## Bos taurus RTF1 homolog, Paf1/RNA polymerase II complex component (RTF1) [F1N6E9]

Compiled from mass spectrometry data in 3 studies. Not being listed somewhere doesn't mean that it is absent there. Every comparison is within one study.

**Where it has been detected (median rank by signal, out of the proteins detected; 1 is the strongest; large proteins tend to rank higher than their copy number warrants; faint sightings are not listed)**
• MDBK cells — #1300 of 3100 (1 study)
• MDBK cells (Bos taurus with Caprine alphaherpesvirus 1) — #1300 of 3100 (1 study)
• testis — #2300 of 4400 (1 study)
• myoblasts — #2600 of 4800 (1 study)